# CTHT_0059300 – Proteasome subunit alpha type in Chaetomium thermophilum

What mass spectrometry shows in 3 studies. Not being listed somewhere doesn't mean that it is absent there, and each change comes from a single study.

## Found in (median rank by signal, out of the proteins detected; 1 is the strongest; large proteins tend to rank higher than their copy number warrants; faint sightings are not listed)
- cultured cells	rank 630 of 5000 (1 study)
- mycelium	rank 980 of 3700 (1 study)

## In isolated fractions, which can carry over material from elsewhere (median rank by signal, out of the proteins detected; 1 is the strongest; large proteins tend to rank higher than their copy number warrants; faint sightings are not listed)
- cultured cells, high-molecular-weight SEC fractions	rank 110 of 3000 (1 study)